## Neutral lipids and ceramides in DMSO-treated human T-47D breast cancer cells [1-214 of 429]

T-47D is an estrogen receptor-positive human breast cancer cell line. Here the cells were cultured for 7 days with DMSO vehicle as the untreated reference. Triacylglycerols, diacylglycerols, cholesteryl esters, ceramides and hexosylceramides were measured by direct-infusion shotgun lipidomics. Each triacylglycerol is reported as one identified fatty acid plus the summed composition of the other two chains, so a single molecule can appear under more than one name.

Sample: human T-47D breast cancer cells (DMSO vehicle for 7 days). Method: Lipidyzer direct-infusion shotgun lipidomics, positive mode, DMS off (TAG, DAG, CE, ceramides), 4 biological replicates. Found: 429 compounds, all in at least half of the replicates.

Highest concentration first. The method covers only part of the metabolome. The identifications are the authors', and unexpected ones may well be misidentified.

1. TG 16:0_34:1
2. TG 18:1_34:1
3. TG 18:1_32:0
4. DG 16:0_16:0
5. DG 16:0_18:1
6. TG 16:0_32:0
7. TG 16:0_36:2
8. HexCer 18:1;O2/16:0
9. TG 16:0_36:1
10. TG 18:1_36:2
11. TG 16:0_34:0
12. TG 18:1_36:1
13. TG 18:1_34:0
14. TG 18:1_32:1
15. HexCer with a 24:0 acyl chain
16. TG 16:0_32:1
17. DG 18:1_18:1
18. TG 18:0_34:1
19. CE 18:1
20. HexCer with a 24:1 acyl chain
21. TG 20:1_34:1
22. Cer 18:1;O2/16:0
23. TG 16:0_34:2
24. TG 16:1_34:1
25. TG 18:0_32:0
26. TG 18:1_30:0
27. TG 14:0_34:1
28. TG 16:0_38:2
29. TG 18:1_34:2
30. TG 16:0_30:0
31. TG 20:1_32:0
32. DG 16:0_18:0
33. TG 16:0_35:1
34. DG 16:0_16:1
35. DG 14:0_16:0
36. TG 17:0_34:1
37. TG 18:1_33:0
38. TG 16:0_40:1
39. TG 16:0_33:0
40. TG 18:0_34:0
41. TG 16:0_38:1
42. TG 18:1_35:1
43. TG 18:1_38:2
44. TG 18:1_40:1
45. TG 16:1_32:0
46. CE 16:0
47. TG 16:0_36:0
48. TG 18:0_36:2
49. TG 16:0_33:1
50. Cer 18:1;O2/24:0
51. Cer 18:1;O2/24:1
52. TG 14:0_32:0
53. TG 18:0_36:1
54. DG 14:0_14:0
55. TG 18:0_32:1
56. DG 18:0_18:1
57. TG 18:1_33:1
58. TG 18:1_36:0
59. HexCer with a 22:0 acyl chain
60. TG 20:1_36:1
61. TG 16:1_36:2
62. TG 20:1_36:2
63. TG 20:1_34:0
64. TG 16:0_40:2
65. TG 17:0_32:0
66. TG 18:1_31:0
67. Hex2Cer 16:0
68. TG 16:1_36:1
69. TG 14:0_36:2
70. TG 16:1_34:0
71. DG 16:1_18:1
72. TG 20:1_32:1
73. TG 14:0_36:1
74. TG 16:0_31:0
75. CE 16:1
76. TG 16:1_32:1
77. DG 14:0_18:1
78. TG 14:0_32:1
79. TG 14:0_34:0
80. TG 18:1_40:2
81. TG 15:0_34:1
82. TG 18:0_34:2
83. TG 18:0_30:0
84. TG 20:0_34:1
85. TG 16:0_30:1
86. TG 17:0_36:2
87. CE 20:1
88. TG 16:0_37:1
89. TG 20:1_30:0
90. CE 24:1
91. Hex2Cer 24:0
92. TG 18:1_30:1
93. TG 17:0_32:1
94. TG 16:0_35:2
95. TG 17:0_36:1
96. TG 17:0_34:0
97. DG 18:1_20:1
98. TG 16:1_30:0
99. TG 18:0_33:0
100. CE 20:4
101. TG 16:0_37:2
102. CE 18:0
103. TG 16:1_34:2
104. TG 20:1_34:2
105. TG 18:0_35:1
106. TG 18:0_38:2
107. HexCer 18:1;O2/18:0
108. TG 20:0_32:0
109. TG 14:0_30:0
110. TG 16:0_38:0
111. TG 18:2_34:1
112. TG 18:1_38:0
113. TG 16:0_36:3
114. TG 16:0_32:2
115. TG 14:0_34:2
116. TG 18:1_28:0
117. Hex2Cer 24:1
118. TG 16:0_28:0
119. TG 15:0_32:0
120. TG 18:0_33:1
121. DG 16:0_18:2
122. TG 18:1_32:2
123. DG 16:1_18:0
124. TG 16:1_33:0
125. TG 16:1_38:2
126. CE 14:0
127. TG 18:1_36:3
128. TG 18:1_37:2
129. TG 16:1_35:1
130. DG 18:1_20:4
131. TG 16:1_33:1
132. CE 22:1
133. TG 16:0_39:1
134. TG 14:0_38:2
135. DG 15:0_18:1
136. TG 14:0_35:1
137. DG 14:0_16:1
138. TG 17:0_30:0
139. TG 17:0_34:2
140. Cer 18:1;O2/22:0
141. TG 16:1_31:0
142. DG 16:0_20:4
143. TG 15:0_36:2
144. TG 14:0_33:0
145. TG 18:0_31:0
146. Cer 18:0;O2/16:0
147. TG 18:2_32:0
148. CE 22:6
149. TG 16:0_40:8
150. TG 16:0_31:1
151. CE 15:0
152. HexCer with a 26:0 acyl chain
153. TG 15:0_36:1
154. TG 20:0_36:2
155. HexCer with a 22:1 acyl chain
156. TG 18:1_31:1
157. HexCer with a 26:1 acyl chain
158. DG 16:1_16:1
159. TG 16:1_36:0
160. TG 16:0_37:0
161. TG 15:0_34:0
162. TG 20:2_34:1
163. TG 16:0_38:3
164. TG 14:0_33:1
165. TG 20:0_32:1
166. TG 15:0_32:1
167. TG 14:0_36:0
168. TG 12:0_34:1
169. DG 20:0_20:0
170. Cer 18:0;O2/24:1
171. DG 18:0_22:6
172. DG 16:0_22:6
173. CE 20:3
174. DG 18:0_18:2
175. TG 18:1_29:0
176. Cer 18:0;O2/24:0
177. TG 16:0_29:0
178. Cer 18:1;O2/18:0
179. TG 18:2_34:0
180. TG 18:2_36:2
181. TG 18:0_30:1
182. TG 18:2_36:1
183. TG 18:1_34:6
184. TG 18:1_38:3
185. DG 16:0_22:5
186. TG 16:0_42:7
187. TG 20:2_32:0
188. HexCer 18:1;O2/20:0
189. TG 14:0_31:0
190. DG 18:1_18:2
191. TG 16:0_33:2
192. TG 22:5_36:4
193. CE 24:0
194. TG 16:1_36:7
195. TG 18:1_36:4
196. TG 16:1_30:1
197. TG 18:2_32:1
198. TG 14:1_34:1
199. DG 16:0_20:3
200. TG 20:4_34:1
201. TG 15:0_34:2
202. DG 14:1_16:0
203. TG 16:0_34:3
204. TG 16:0_40:7
205. DG 14:1_18:1
206. TG 12:0_32:0
207. DG 18:1_20:3
208. TG 16:0_40:3
209. TG 18:0_36:3
210. TG 15:0_30:0
211. DG 18:1_22:4
212. TG 18:0_32:2
213. TG 20:0_34:2
214. TG 18:2_33:0

The most abundant species are triacylglycerols built from palmitate (16:0) and oleate (18:1). Saturated DG 16:0_16:0 and HexCer 16:0 also rank near the top.